**Alcohol dehydrogenase (OSJNBa0028F23.5) in Oryza sativa**

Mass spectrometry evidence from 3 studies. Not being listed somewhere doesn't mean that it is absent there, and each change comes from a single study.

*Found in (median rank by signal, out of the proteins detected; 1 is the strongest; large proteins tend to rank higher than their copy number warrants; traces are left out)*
• seedling — rank 1100 of 4200 (1 study)
• leaf — rank 2800 of 7700 (2 studies, 2600 to 2900)
• seed — rank 4100 of 6000 (1 study)

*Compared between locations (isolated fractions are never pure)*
• seed vs leaf, in Oryza sativa: 2.1x lower (n=3)